== meaf6 Chromatin modification-related protein MEAF6 in Danio rerio ==

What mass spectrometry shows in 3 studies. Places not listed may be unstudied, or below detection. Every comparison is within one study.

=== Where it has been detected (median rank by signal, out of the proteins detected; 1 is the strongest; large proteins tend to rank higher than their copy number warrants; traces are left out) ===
  sperm | #2600 of 4700 (1 study)
  embryo | #3600 of 7700 (1 study)
  PAC2 cells | #3500 of 6400 (1 study)